Title: Putative lipoprotein (BT_2050), Bacteroides thetaiotaomicron

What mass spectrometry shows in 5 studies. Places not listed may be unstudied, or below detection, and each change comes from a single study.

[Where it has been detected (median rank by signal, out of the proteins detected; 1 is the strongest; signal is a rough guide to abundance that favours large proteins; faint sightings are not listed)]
- cultured cells (Bacteroides thetaiotaomicron with Agathobacter rectalis) — #1200 of 2000 (1 study)
- cultured cells — #1200 of 2000 (3 studies, 1100 to 1500)

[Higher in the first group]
- outer membrane vesicles from cultures of Bacteroides thetaiotaomicron VPI-5482; glucose-6-phosphate dehydrogenase (BT1221) deletion vs wild type: quantified only in G6PDH deletion (n=5)

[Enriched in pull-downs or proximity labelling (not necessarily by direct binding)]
- streptavidin enrichment from Bacteroides thetaiotaomicron cells grown in minimal medium; B12-ABP probe vs unlabeled vitamin B12, both clicked with biotin-azide: 2.5-fold (n=4)